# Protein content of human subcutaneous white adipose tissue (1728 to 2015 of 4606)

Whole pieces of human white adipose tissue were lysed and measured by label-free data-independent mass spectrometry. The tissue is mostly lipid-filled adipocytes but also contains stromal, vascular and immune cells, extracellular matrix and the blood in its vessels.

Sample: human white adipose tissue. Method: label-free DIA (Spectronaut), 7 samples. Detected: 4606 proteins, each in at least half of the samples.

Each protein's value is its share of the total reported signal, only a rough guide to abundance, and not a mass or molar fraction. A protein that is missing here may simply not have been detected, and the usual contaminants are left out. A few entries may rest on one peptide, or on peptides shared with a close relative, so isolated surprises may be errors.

TSPAN9: 51 ppm; EI24: 51 ppm; ENSA: 51 ppm; IKBIP: 51 ppm; MAGT1: 51 ppm; SPCS2: 51 ppm; SERPINC1: 51 ppm; CFH: 51 ppm; MYLK: 51 ppm; EHHADH: 51 ppm; NECAP2: 51 ppm; GNAI3: 51 ppm; STAG2: 51 ppm; UBE4B: 50 ppm; HK2: 50 ppm; SLPI: 50 ppm; RAB13: 50 ppm.
YARS1: 50 ppm; RMND1: 50 ppm; LIMCH1: 50 ppm; SERPINB9: 50 ppm; NDUFB1: 50 ppm; NRM: 50 ppm; EPS15: 50 ppm; RPL21: 50 ppm; MT-CO1: 50 ppm; MPC2: 50 ppm; NUDCD2: 50 ppm; EIF4A2: 50 ppm; LYPLAL1: 50 ppm; COPS2: 50 ppm; EML3: 50 ppm; PNPT1: 50 ppm; MRC2: 50 ppm.
GNPDA1: 50 ppm; TMPO: 50 ppm; PPIE: 49 ppm; LARS1: 49 ppm; ETF1: 49 ppm; KIF1B: 49 ppm; ABHD15: 49 ppm; STXBP3: 49 ppm; C4BPB: 49 ppm; ACTBL2: 49 ppm; UBA5: 49 ppm; VTI1B: 49 ppm; NPLOC4: 49 ppm; MPI: 49 ppm; WDR77: 49 ppm; PICALM: 49 ppm; NUP62: 49 ppm.
ENOPH1: 49 ppm; MTARC2: 49 ppm; CLDN5: 49 ppm; MTX2: 49 ppm; ACTR10: 49 ppm; SF3B3: 49 ppm; SLC44A1: 49 ppm; FAM114A1: 49 ppm; TIMM8B: 49 ppm; COPB1: 49 ppm; SNF8: 49 ppm; TENM3: 49 ppm; PTK2: 49 ppm; ENDOD1: 49 ppm; DNAJA4: 49 ppm; ARFIP2: 49 ppm; SMIM1: 49 ppm.
PLCD1: 48 ppm; TOM1: 48 ppm; NDUFB9: 48 ppm; MMRN2: 48 ppm; UBE2D3/UBE2D2: 48 ppm; TEFM: 48 ppm; ABCB6: 48 ppm; SART3: 48 ppm; CLIP1: 48 ppm; HUWE1: 48 ppm; RHOT1: 48 ppm; COMMD1: 48 ppm; EMP3: 48 ppm; ROCK1: 48 ppm; DEK: 48 ppm; NAPG: 48 ppm; SUMF2: 48 ppm.
TNS2: 48 ppm; PALLD: 48 ppm; VPS36: 48 ppm; ARRB1: 48 ppm; HSBP1: 48 ppm; MAIP1: 48 ppm; EPRS1: 48 ppm; C1QA: 48 ppm; MAD1L1: 47 ppm; RPS11: 47 ppm; STAM: 47 ppm; ANGPTL2: 47 ppm; RUFY1: 47 ppm; EIF3I: 47 ppm; TIMM50: 47 ppm; FHL2: 47 ppm; RPL18A: 47 ppm.
FDPS: 47 ppm; TMEM33: 47 ppm; TGFBI: 47 ppm; CAPRIN1: 47 ppm; CORO1C: 47 ppm; EMC4: 47 ppm; SLC27A3: 47 ppm; COMT: 47 ppm; PRCP: 47 ppm; GCN1: 47 ppm; ABCA8: 47 ppm; RAP2B: 47 ppm; LHPP: 47 ppm; TRAP1: 47 ppm; RAB9A: 47 ppm; UCHL3: 47 ppm; YKT6: 47 ppm.
C4B: 47 ppm; EML1: 47 ppm; GORASP2: 47 ppm; FN3K: 47 ppm; UBL4A: 46 ppm; SNRPE: 46 ppm; PFKP: 46 ppm; TSNAX: 46 ppm; IGHV1-18/IGHV1-2: 46 ppm; NMT2: 46 ppm; DMAC2L: 46 ppm; ARL3: 46 ppm; KLC1: 46 ppm; FKBP9: 46 ppm; PPL: 46 ppm; PRPF8: 46 ppm; MPDU1: 46 ppm.
ACY1: 46 ppm; MECR: 46 ppm; GPCPD1: 46 ppm; NANS: 46 ppm; GGT5: 46 ppm; EIF4B: 46 ppm; STAT5B: 46 ppm; ANPEP: 46 ppm; RPL36: 46 ppm; NDRG2: 46 ppm; COG2: 46 ppm; PLA2G4A: 46 ppm; UACA: 46 ppm; HMBS: 46 ppm; NASP: 46 ppm; SSB: 46 ppm; KALRN: 45 ppm.
TWF2: 45 ppm; CIRBP: 45 ppm; RAB34: 45 ppm; ALYREF: 45 ppm; MAPK1: 45 ppm; NIBAN2: 45 ppm; NDUFA7: 45 ppm; PTPRF: 45 ppm; SNRPD1: 45 ppm; HSD17B11: 45 ppm; APOC4-APOC2: 45 ppm; BPHL: 45 ppm; LRRC47: 45 ppm; PMPCA: 45 ppm; MOGS: 45 ppm; PHYKPL: 45 ppm; RIC8A: 44 ppm.
CP: 44 ppm; PFAS: 44 ppm; PSMC4: 44 ppm; DNAJB2: 44 ppm; TFAM: 44 ppm; LPL: 44 ppm; PYROXD2: 44 ppm; DAB2: 44 ppm; CENPB: 44 ppm; PFKFB1: 44 ppm; WDFY1: 44 ppm; OPLAH: 44 ppm; IPO7: 44 ppm; TXN2: 44 ppm; RNF123: 44 ppm; LRRC57: 44 ppm; AZU1: 44 ppm.
TRIR: 44 ppm; LPIN1: 44 ppm; BTD: 44 ppm; MRAS: 44 ppm; KRAS: 44 ppm; AQP1: 44 ppm; STUB1: 44 ppm; RAB20: 44 ppm; TARS1: 44 ppm; SUOX: 44 ppm; RGCC: 44 ppm; NEK7: 43 ppm; PSMD12: 43 ppm; VPS25: 43 ppm; NEDD4L: 43 ppm; BCL2L2: 43 ppm; ATP1B3: 43 ppm.
ACAD8: 43 ppm; KLKB1: 43 ppm; SRP9: 43 ppm; PTMA: 43 ppm; AKT2: 43 ppm; JCHAIN: 43 ppm; GLRX3: 43 ppm; HIP1: 43 ppm; OXSR1: 43 ppm; GALM: 43 ppm; PTPRM: 43 ppm; WDHD1: 43 ppm; NFIB: 43 ppm; TSG101: 43 ppm; ARMT1: 43 ppm; NCAPH: 43 ppm; TAF12: 43 ppm.
SCRN1: 43 ppm; NIF3L1: 43 ppm; ATP6V1E1: 43 ppm; PITRM1: 43 ppm; CNTFR: 43 ppm; GYG2: 43 ppm; DYNLL1: 43 ppm; RPL28: 43 ppm; FRMD4A: 43 ppm; COX20: 43 ppm; ARHGEF7: 43 ppm; CD34: 43 ppm; PRPF19: 42 ppm; SLC16A2: 42 ppm; ADISSP: 42 ppm; CAMK2D: 42 ppm; CNN1: 42 ppm.
XPO1: 42 ppm; PEAK1: 42 ppm; PSAT1: 42 ppm; ANO6: 42 ppm; TOMM40: 42 ppm; JUP: 42 ppm; NFIA: 42 ppm; CPQ: 42 ppm; ACAD11: 42 ppm; APPL1: 42 ppm; ARMC1: 42 ppm; CYFIP1: 42 ppm; ADSL: 42 ppm; PFDN6: 42 ppm; MAPRE2: 42 ppm; GGCT: 42 ppm; DNASE2: 42 ppm.
SEC61A1: 42 ppm; NHLRC2: 42 ppm; NCKAP1: 42 ppm; RPS10-NUDT3: 41 ppm; EPHB2: 41 ppm; STX5: 41 ppm; NEK9: 41 ppm; SUSD2: 41 ppm; KLC4: 41 ppm; DDX17: 41 ppm; TMEM205: 41 ppm; SH3GLB2: 41 ppm; GIMAP1: 41 ppm; TBC1D17: 41 ppm; ALG5: 41 ppm; PGM3: 41 ppm; TRIP6: 41 ppm.
TPP2: 41 ppm; PEX14: 41 ppm; MRPL58: 41 ppm; ITPR1: 41 ppm; RAB8B: 41 ppm; ASL: 41 ppm; AIMP1: 41 ppm; PSMB8: 41 ppm; COPS3: 41 ppm; ALG11: 41 ppm; L3HYPDH: 41 ppm; NDUFA10: 41 ppm; SNTB1: 40 ppm; RAE1: 40 ppm; PTER: 40 ppm; LTBP1: 40 ppm.